== Small molecules in quadriceps muscle of vehicle-treated C57BL/6 mice measured by GC-MS ==

Adult C57BL/6 mice received daily vehicle (PBS) for two weeks. They served as controls in a study of the tyrosine kinase inhibitors sunitinib, which mainly blocks VEGF and PDGF receptors, and erlotinib, which blocks EGFR. Quadriceps femoris was flash frozen and extracted in acidified acetonitrile–water. Extracts were methoximated and trimethylsilylated for untargeted gas chromatography–mass spectrometry.

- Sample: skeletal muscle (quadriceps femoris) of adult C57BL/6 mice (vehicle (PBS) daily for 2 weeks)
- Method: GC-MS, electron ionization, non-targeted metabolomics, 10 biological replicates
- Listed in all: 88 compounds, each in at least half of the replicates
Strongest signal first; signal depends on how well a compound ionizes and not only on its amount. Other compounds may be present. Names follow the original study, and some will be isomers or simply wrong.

Phosphoric acid; Lactic acid; Cholesterol; Hexose; Stearic acid; Taurine: seen in 9 of 10; Creatinine; Palmitic acid; Urea; Hexose phosphate; Glycine; myo-Inositol; Glycerol 3-phosphate; Fructose 6-phosphate; Methylphosphate; Glutamic acid: seen in 9 of 10; Malic acid; 2-Aminoadipic acid; Succinic acid; Pyrophosphate: seen in 9 of 10; Glutamine: seen in 8 of 10.
Alanine: seen in 9 of 10; Lysine; Threonine; Serine; Docosahexaenoic acid; 1,5-Anhydroglucitol; Benzoic acid; Campesterol; 3-Hydroxybutyric acid; AMP: seen in 6 of 10; Myristic acid or Pentadecanol; Aspartic acid; Citric acid or Isocitric acid; Valine; Linoleic acid; Phosphoethanolamine; 2-Hydroxypyridine; Dihydroxyacetone phosphate: seen in 7 of 10; Squalene; Tyrosine; Aminomalonic acid: seen in 8 of 10.
Dehydroascorbic acid or 2-Oxoglutaric acid; Pentadecanoic acid or Hexadecanol: seen in 9 of 10; Oleic acid; Heptadecanoic acid or Octadecanol; Arachidonic acid or Eicosapentaenoic acid; Arachidic acid or 1-Heneicosanol: seen in 9 of 10; Pantothenic acid; Adenine; Phenylalanine; Inositol 2-phosphate; Ketohexose; Leucine or Isoleucine; Hypotaurine: seen in 9 of 10; Homoserine; Uridine; beta-Sitosterol; Fumaric acid; Dehydroalanine; Hexitol; 3-Phosphoglyceric acid: seen in 9 of 10; Disaccharide.
Palmitoleic acid; 3-Aminoisobutyric acid or beta-Alanine; Glutathione: seen in 7 of 10; Pyruvic acid: seen in 9 of 10; Adenosine or Inosine; Methionine: seen in 9 of 10; Erythritol or Threitol: seen in 5 of 10; Pentitol: seen in 9 of 10; Hydroxyproline: seen in 7 of 10; Ethanolamine: seen in 6 of 10; Tetradecanedioic acid: seen in 8 of 10; Hexanoic acid or Glycolic acid: seen in 5 of 10; Methionine sulfoxide: seen in 6 of 10; 6-Hydroxynicotinic acid: seen in 7 of 10; Inosine or Adenosine: seen in 6 of 10; Methylthioadenosine: seen in 5 of 10; Tryptamine or Norepinephrine; Spermidine: seen in 6 of 10; Phosphoenolpyruvic acid: seen in 7 of 10; alpha-Tocopherol: seen in 5 of 10; Gamma-hydroxybutyric acid: seen in 6 of 10.
Pyrrole-2-carboxylic acid: seen in 5 of 10; FA 9:0: seen in 5 of 10; Glyoxylic acid: seen in 5 of 10; N-Methylalanine or 2-Aminobutyric acid or N-Ethylglycine: seen in 5 of 10.

Lactic acid, taurine, creatinine, hexose and hexose phosphates rank high, as expected for glycolytic skeletal muscle. Creatine can cyclize to creatinine during sample handling, so the creatinine signal may partly reflect muscle creatine. Some isomers and near-isobaric compounds cannot be separated by this method and are reported as alternatives, and the large phosphoric acid signal probably includes phosphate released from phosphorylated metabolites.